PSMB8, Proteasome subunit beta in Chlorocebus sabaeus

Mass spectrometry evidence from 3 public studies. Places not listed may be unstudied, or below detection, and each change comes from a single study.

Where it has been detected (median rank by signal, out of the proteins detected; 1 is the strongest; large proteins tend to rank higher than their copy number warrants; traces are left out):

- Vero E6 cells (Chlorocebus sabaeus with Severe acute respiratory syndrome coronavirus 2) [no. 2500 of 5300 (2 studies, 1800 to 3200)]
- Vero E6 cells [no. 3400 of 6100 (1 study)]
- COS-7 cells [no. 5300 of 7900 (1 study)]